## D-beta-hydroxybutyrate mitochondrial-like protein (ROHU_029797), Labeo rohita

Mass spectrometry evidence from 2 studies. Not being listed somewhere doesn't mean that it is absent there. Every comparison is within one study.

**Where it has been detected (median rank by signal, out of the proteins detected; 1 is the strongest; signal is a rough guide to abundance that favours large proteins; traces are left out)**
  kidney: rank 74 of 820 (1 study)
  kidney (Labeo rohita with Edwardsiella tarda): rank 140 of 660 (1 study)
  intestine: rank 900 of 2000 (1 study)